Sus scrofa HBZ (hemoglobin subunit zeta)

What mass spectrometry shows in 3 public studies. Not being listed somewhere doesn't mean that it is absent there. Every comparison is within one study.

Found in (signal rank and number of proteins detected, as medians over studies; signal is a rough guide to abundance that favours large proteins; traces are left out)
longissimus dorsi muscle  rank 1800 of 5100 (1 study)
right atrium  rank 2000 of 5200 (1 study)
lung  rank 4000 of 6100 (1 study)